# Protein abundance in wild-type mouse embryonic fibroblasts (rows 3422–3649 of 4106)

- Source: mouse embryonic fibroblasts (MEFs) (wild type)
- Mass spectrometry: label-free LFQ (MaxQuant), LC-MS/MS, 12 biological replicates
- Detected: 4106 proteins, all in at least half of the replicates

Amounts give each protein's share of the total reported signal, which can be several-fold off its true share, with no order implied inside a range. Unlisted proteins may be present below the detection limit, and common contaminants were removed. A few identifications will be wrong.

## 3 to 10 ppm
- Aarsd1 – Alanyl-tRNA editing protein Aarsd1 [Q3THG9]
- Acox3 – Peroxisomal acyl-coenzyme A oxidase 3 [Q9EPL9]
- Aif1l – Allograft inflammatory factor 1-like [Q9EQX4]
- Akt2 – RAC-beta serine/threonine-protein kinase [Q60823]
- Aktip – AKT-interacting protein [Q64362]
- Ap1s1 – AP-1 complex subunit sigma-1A [P61967]
- Arhgap10 – Rho GTPase-activating protein 10 [Q6Y5D8]
- Arl2bp – ADP-ribosylation factor-like protein 2-binding protein [Q9D385]
- Armcx2 – Armadillo repeat-containing X-linked protein 2 [Q6A058]
- Armcx3 – Armadillo repeat-containing X-linked protein 3 [Q8BHS6]
- Armh3 – Armadillo-like helical domain-containing protein 3 [Q6PD19]
- Asf1b – Histone chaperone ASF1B [Q9DAP7]
- Ate1 – Arginyl-tRNA--protein transferase 1 [Q9Z2A5]
- Atf7 – Cyclic AMP-dependent transcription factor ATF-7 [Q3TZR9]
- Atm – Serine-protein kinase ATM [Q62388]
- Atpaf1 – ATP synthase mitochondrial F1 complex assembly factor 1 [Q811I0]
- Baiap2l1 – BAR/IMD domain-containing adapter protein 2-like 1 [Q9DBJ3]
- Brap – BRCA1-associated protein [Q99MP8]
- Cacul1 – CDK2-associated and cullin domain-containing protein 1 [Q8R0X2]
- Cap2 – Adenylyl cyclase-associated protein 2 [Q9CYT6]
- Ccdc43 – Coiled-coil domain-containing protein 43 [Q9CR29]
- Ccdc80 – Coiled-coil domain-containing protein 80 [Q8R2G6]
- Ccdc90b – Coiled-coil domain-containing protein 90B, mitochondrial [Q8C3X2]
- Ccnb1 – G2/mitotic-specific cyclin-B1 [P24860]
- Cds2 – Phosphatidate cytidylyltransferase 2 [Q99L43]
- Cenpv – Centromere protein V [Q9CXS4]
- Cfap20 – Cilia- and flagella-associated protein 20 [Q8BTU1]
- Chtf18 – Chromosome transmission fidelity protein 18 homolog [Q8BIW9]
- Cln5 – Bis(monoacylglycero)phosphate synthase CLN5 [Q3UMW8]
- Cnot11 – CCR4-NOT transcription complex subunit 11 [Q9CWN7]
- Coa6 – Cytochrome c oxidase assembly factor 6 homolog [Q8BGD8]
- Coasy – Bifunctional coenzyme A synthase [Q9DBL7]
- Cog2 – Conserved oligomeric Golgi complex subunit 2 [Q921L5]
- Cog7 – Conserved oligomeric Golgi complex subunit 7 [Q3UM29]
- Commd7 – COMM domain-containing protein 7 [Q8BG94]
- Cth – Cystathionine gamma-lyase [Q8VCN5]
- Cul4a – Cullin-4A [Q3TCH7]
- Cux1 – Protein CASP [P70403]
- Cwc22 – Pre-mRNA-splicing factor CWC22 homolog [Q8C5N3]
- Dck – Deoxycytidine kinase [P43346]
- Ddx10 – Probable ATP-dependent RNA helicase DDX10 [Q80Y44]
- Ddx41 – Probable ATP-dependent RNA helicase DDX41 [Q91VN6]
- Ddx49 – Probable ATP-dependent RNA helicase DDX49 [Q4FZF3]
- Dhps – Deoxyhypusine synthase [Q3TXU5]
- Diablo – Diablo IAP-binding mitochondrial protein [Q9JIQ3]
- Dido1 – Death-inducer obliterator 1 [Q8C9B9]
- Dip2b – Disco-interacting protein 2 homolog B [Q3UH60]
- Dnase2 – Deoxyribonuclease-2-alpha [P56542]
- Dock11 – Dedicator of cytokinesis protein 11 [A2AF47]
- Dph2 – 2-(3-amino-3-carboxypropyl)histidine synthase subunit 2 [Q9CR25]
- Dym – Dymeclin [Q8CHY3]
- Ect2 – Protein ECT2 [Q07139]
- Eefsec – Selenocysteine-specific elongation factor [Q9JHW4]
- Elp4 – Elongator complex protein 4 [Q9ER73]
- Elp6 – Elongator complex protein 6 [Q8BK75]
- Endod1 – Endonuclease domain-containing 1 protein [Q8C522]
- Epn1 – Epsin-1 [Q80VP1]
- Esf1 – ESF1 homolog [Q3V1V3]
- Exoc6b – Exocyst complex component 6B [A6H5Z3]
- Fadd – FAS-associated death domain protein [Q61160]
- Fahd1 – Oxaloacetate tautomerase FAHD1, mitochondrial [Q8R0F8]
- Fez2 – Fasciculation and elongation protein zeta-2 [Q6TYB5]
- Fgfr1 – Fibroblast growth factor receptor 1 [P16092]
- Fn3krp – Ketosamine-3-kinase [Q8K274]
- Fndc3a – Fibronectin type-III domain-containing protein 3A [Q8BX90]
- Fpgs – Folylpolyglutamate synthase, mitochondrial [P48760]
- Frmd8 – FERM domain-containing protein 8 [Q3UFK8]
- Fuca1 – Tissue alpha-L-fucosidase [Q99LJ1]
- Gltp – Glycolipid transfer protein [Q9JL62]
- Gnl2 – Nucleolar GTP-binding protein 2 [Q99LH1]
- Gosr1 – Golgi SNAP receptor complex member 1 [O88630]
- Grk2 – Beta-adrenergic receptor kinase 1 [Q99MK8]
- Gstt1 – Glutathione S-transferase theta-1 [Q64471]
- Gtf3c4 – General transcription factor 3C polypeptide 4 [Q8BMQ2]
- Gvin1 – Interferon-induced very large GTPase 1 [Q80SU7]
- H2-K1/H2-D1 – H-2 class I histocompatibility antigen, K-B alpha chain [P01901]
- Hgsnat – Heparan-alpha-glucosaminide N-acetyltransferase [Q3UDW8]
- Hip1r – Huntingtin-interacting protein 1-related protein [Q9JKY5]
- Hirip3 – HIRA-interacting protein 3 [Q8BLH7]
- Hsdl1 – Inactive hydroxysteroid dehydrogenase-like protein 1 [Q8BTX9]
- Hspa12b – Heat shock 70 kDa protein 12B [Q9CZJ2]
- Hspbap1 – HSPB1-associated protein 1 [Q8BK58]
- Htt – Huntingtin [P42859]
- Hyi – Putative hydroxypyruvate isomerase [Q8R1F5]
- Impdh1 – Inosine-5'-monophosphate dehydrogenase 1 [P50096]
- Inpp5f – Phosphatidylinositide phosphatase SAC2 [Q8CDA1]
- Ints4 – Integrator complex subunit 4 [Q8CIM8]
- Ints9 – Integrator complex subunit 9 [Q8K114]
- Isyna1 – Inositol-3-phosphate synthase 1 [Q9JHU9]
- Junb – Transcription factor JunB [P09450]
- Kctd17 – Potassium channel tetramerisation domain containing 17 [E0CYQ0]
- Kdm3b – Lysine-specific demethylase 3B [Q6ZPY7]
- Kif2c – Kinesin-like protein KIF2C [Q922S8]
- Lix1l – LIX1-like protein [Q8BQ89]
- Lonp2 – Lon protease homolog 2, peroxisomal [Q9DBN5]
- Lpcat1 – Lysophosphatidylcholine acyltransferase 1 [Q3TFD2]
- Lrrc57 – Leucine-rich repeat-containing protein 57 [Q9D1G5]
- Lrrfip2 – Leucine-rich repeat flightless-interacting protein 2 [Q91WK0]
- LRWD1 – Leucine-rich repeat and WD repeat-containing protein 1 [Q8BUI3]
- Mcrip1 – Mapk-regulated corepressor-interacting protein 1 [Q3UGS4]
- Med1 – Mediator of RNA polymerase II transcription subunit 1 [Q925J9]
- Med15 – Mediator of RNA polymerase II transcription subunit 15 [Q924H2]
- Med4 – Mediator of RNA polymerase II transcription subunit 4 [Q9CQA5]
- Mettl13 – eEF1A lysine and N-terminal methyltransferase [Q91YR5]
- Mgat1 – Alpha-1,3-mannosyl-glycoprotein 2-beta-N-acetylglucosaminyltransferase [P27808]
- Mgll – Monoglyceride lipase [O35678]
- Mgst3 – Glutathione S-transferase 3, mitochondrial [Q9CPU4]
- Mkln1 – Muskelin [O89050]
- Mpv17 – Mitochondrial inner membrane protein Mpv17 [P19258]
- Mrpl41 – Large ribosomal subunit protein mL41 [Q9CQN7]
- Mrps21 – Small ribosomal subunit protein bS21m [P58059]
- Mrtfa – Myocardin-related transcription factor A [Q8K4J6]
- Mvb12a – Multivesicular body subunit 12A [Q78HU3]
- Nadk2 – NAD kinase 2, mitochondrial [Q8C5H8]
- Nanp – N-acylneuraminate-9-phosphatase [Q9CPT3]
- Ncam1 – Neural cell adhesion molecule 1 [P13595]
- Ncapg2 – Condensin-2 complex subunit G2 [Q6DFV1]
- Ncaph2 – Condensin-2 complex subunit H2 [Q8BSP2]
- Nde1 – Nuclear distribution protein nudE homolog 1 [Q9CZA6]
- Neo1 – Neogenin [P97798]
- Nfatc4 – Nuclear factor of activated T-cells, cytoplasmic 4 [Q8K120]
- Nop53 – Ribosome biogenesis protein NOP53 [Q8BK35]
- Nop9 – Nucleolar protein 9 [Q8BMC4]
- Npepl1 – Probable aminopeptidase NPEPL1 [Q6NSR8]
- Nr2f2 – COUP transcription factor 2 [P43135]
- Nr3c1 – Glucocorticoid receptor [P06537]
- Nrf1 – Nuclear respiratory factor 1 [Q9WU00]
- Nt5c3a – Cytosolic 5'-nucleotidase 3A [Q9D020]
- Nt5dc3 – 5'-nucleotidase domain-containing protein 3 [Q3UHB1]
- Osbpl2 – Oxysterol-binding protein-related protein 2 [Q8BX94]
- Otud7b – OTU domain-containing protein 7B [B2RUR8]
- Pacs1 – Phosphofurin acidic cluster sorting protein 1 [Q8K212]
- Parg – Poly(ADP-ribose) glycohydrolase [O88622]
- Patl1 – Protein PAT1 homolog 1 [Q3TC46]
- Paxbp1 – PAX3- and PAX7-binding protein 1 [P58501]
- Pdcl – Phosducin-like protein [Q9DBX2]
- Pex19 – Peroxisomal biogenesis factor 19 [Q8VCI5]
- Pex3 – Peroxisomal biogenesis factor 3 [Q9QXY9]
- Pex5 – Peroxisomal targeting signal 1 receptor [O09012]
- Phyhd1 – Phytanoyl-CoA dioxygenase domain-containing protein 1 [Q9DB26]
- Pigk – GPI-anchor transamidase [Q9CXY9]
- Pkd2 – Polycystin-2 [O35245]
- Plk1 – Serine/threonine-protein kinase PLK1 [Q07832]
- Plxna1 – Plexin-A1 [P70206]
- Pole – DNA polymerase epsilon catalytic subunit A [Q9WVF7]
- Polr2d – DNA-directed RNA polymerase II subunit RPB4 [Q9D7M8]
- Ppil3 – Peptidyl-prolyl cis-trans isomerase-like 3 [Q9D6L8]
- Ppp4r3b – Serine/threonine-protein phosphatase 4 regulatory subunit 3B [Q922R5]
- Ppp6r1 – Serine/threonine-protein phosphatase 6 regulatory subunit 1 [Q7TSI3]
- Prkd1 – Serine/threonine-protein kinase D1 [Q62101]
- Prmt3 – Protein arginine N-methyltransferase 3 [Q922H1]
- Psme4 – Proteasome activator complex subunit 4 [Q5SSW2]
- Psmg4 – Proteasome assembly chaperone 4 [P0C7N9]
- Ptgfrn – Prostaglandin F2 receptor negative regulator [Q9WV91]
- Ptgs2 – Prostaglandin G/H synthase 2 [Q05769]
- Ptprk – Receptor-type tyrosine-protein phosphatase kappa [P35822]
- Rabgef1 – Rab5 GDP/GTP exchange factor [Q9JM13]
- Rabl6 – Rab-like protein 6 [Q5U3K5]
- Rap2b – Ras-related protein Rap-2b [P61226]
- Rbm34 – RNA-binding protein 34 [Q8C5L7]
- Rbm42 – RNA-binding protein 42 [Q91V81]
- Rcl1 – RNA 3'-terminal phosphate cyclase-like protein [Q9JJT0]
- Rgs10 – Regulator of G-protein signaling 10 [Q9CQE5]
- Rnaseh2b – Ribonuclease H2 subunit B [Q80ZV0]
- Rnd3 – Rho-related GTP-binding protein RhoE [P61588]
- Rnf20 – E3 ubiquitin-protein ligase BRE1A [Q5DTM8]
- Sbf1 – Myotubularin-related protein 5 [Q6ZPE2]
- Scyl2 – SCY1-like protein 2 [Q8CFE4]
- Sestd1 – SEC14 domain and spectrin repeat-containing protein 1 [Q80UK0]
- Sipa1 – Signal-induced proliferation-associated protein 1 [P46062]
- Slain2 – SLAIN motif-containing protein 2 [Q8CI08]
- Slc1a5 – Neutral amino acid transporter B(0) [P51912]
- Slc27a4 – Long-chain fatty acid transport protein 4 [Q91VE0]
- Slc44a1 – Choline transporter-like protein 1 [Q6X893]
- Slc7a1 – High affinity cationic amino acid transporter 1 [Q09143]
- Slc9a1 – Sodium/hydrogen exchanger 1 [Q61165]
- Slx9 – Ribosome biogenesis protein SLX9 homolog [P58468]
- Smarcd2/Smarcd1 – SWI/SNF-related matrix-associated actin-dependent regulator of chromatin subfamily D member 2 [Q99JR8]
- Smn1 – Survival motor neuron protein [P97801]
- Sms – Spermine synthase [P97355]
- Snap47 – Synaptosomal-associated protein 47 [Q8R570]
- Soat1 – Sterol O-acyltransferase 1 [Q61263]
- Sp1 – Transcription factor Sp1 [O89090]
- Spc25 – Kinetochore protein Spc25 [Q3UA16]
- Spg7 – Mitochondrial inner membrane m-AAA protease component paraplegin [Q3ULF4]
- Sptlc1 – Serine palmitoyltransferase 1 [O35704]
- Srek1 – Splicing regulatory glutamine/lysine-rich protein 1 [Q8BZX4]
- Ssna1 – Microtubule nucleation factor SSNA1 [Q9JJ94]
- Stag1 – Cohesin subunit SA-1 [Q9D3E6]
- Stambp – STAM-binding protein [Q9CQ26]
- Stk10 – Serine/threonine-protein kinase 10 [O55098]
- Tacc1 – Transforming acidic coiled-coil-containing protein 1 [Q6Y685]
- Tamm41 – Phosphatidate cytidylyltransferase, mitochondrial [Q3TUH1]
- Tbc1d13 – TBC1 domain family member 13 [Q8R3D1]
- Tbrg4 – FAST kinase domain-containing protein 4 [Q91YM4]
- Tex10 – Testis-expressed protein 10 [Q3URQ0]
- Tex264 – Testis-expressed protein 264 homolog [E9Q137]
- Thg1l – Probable tRNA(His) guanylyltransferase [Q9CY52]
- Timeless – Protein timeless homolog [Q9R1X4]
- Timm8b – Mitochondrial import inner membrane translocase subunit Tim8 B [P62077]
- Tmbim6 – Bax inhibitor 1 [Q9D2C7]
- Tnfaip8 – Tumor necrosis factor alpha-induced protein 8 [Q921Z5]
- Tns2 – Tensin-2 [Q8CGB6]
- Tp53bp1 – TP53-binding protein 1 [P70399]
- Trappc5 – Trafficking protein particle complex subunit 5 [Q9CQA1]
- Trim56 – E3 ubiquitin-protein ligase TRIM56 [Q80VI1]
- Trmt11 – tRNA (guanine(10)-N(2))-methyltransferase TRMT11 [Q9CWH5]
- Trmt61a – tRNA (adenine(58)-N(1))-methyltransferase catalytic subunit TRMT61A [Q80XC2]
- Ttyh3 – Protein tweety homolog 3 [Q6P5F7]
- Txndc15 – Thioredoxin domain-containing protein 15 [Q6P6J9]
- Ube2b – Ubiquitin-conjugating enzyme E2 B [P63147]
- Ube2q1 – Ubiquitin-conjugating enzyme E2 Q1 [Q7TSS2]
- Ube3a – Ubiquitin-protein ligase E3A [O08759]
- Ubr5 – E3 ubiquitin-protein ligase UBR5 [Q80TP3]
- Ubxn6 – UBX domain-containing protein 6 [Q99PL6]
- Utp11 – Probable U3 small nucleolar RNA-associated protein 11 [Q9CZJ1]
- Utp3 – Something about silencing protein 10 [Q9JI13]
- Utp4 – U3 small nucleolar RNA-associated protein 4 homolog [Q8R2N2]
- Utp6 – U3 small nucleolar RNA-associated protein 6 homolog [Q8VCY6]
- Vps18 – Vacuolar protein sorting-associated protein 18 homolog [Q8R307]
- Vps45 – Vacuolar protein sorting-associated protein 45 [P97390]
- Wdr48 – WD repeat-containing protein 48 [Q8BH57]
- Wdr70 – WD repeat-containing protein 70 [Q3TWF6]
- Wdr75 – WD repeat-containing protein 75 [Q3U821]
- Wnk1 – Serine/threonine-protein kinase WNK1 [P83741]
- Xpnpep3 – Xaa-Pro aminopeptidase 3 [B7ZMP1]
- Zbtb8os – Protein archease [Q505B7]
- Zc3h13 – Zinc finger CCCH domain-containing protein 13 [E9Q784]